== PF3D7_1126100, Autophagy-related protein 7, putative in Plasmodium falciparum ==

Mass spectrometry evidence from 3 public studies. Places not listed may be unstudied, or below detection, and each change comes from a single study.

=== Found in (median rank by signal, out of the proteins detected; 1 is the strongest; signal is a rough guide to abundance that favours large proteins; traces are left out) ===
* gametocytes; rank 2500 of 4700 (1 study)
* cultured cells; rank 2800 of 4100 (1 study)
* asexual blood stage (Plasmodium falciparum with Homo sapiens); rank 3500 of 5900 (1 study)

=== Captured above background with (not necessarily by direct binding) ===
* PfSAMS-GFP-BirA pull-down vs wild-type NF54 control pull-down [streptavidin pull-downs from schizont-stage Plasmodium falciparum NF54 parasites cultured in human erythrocytes]: quantified only in PfSAMS BioID (n=3)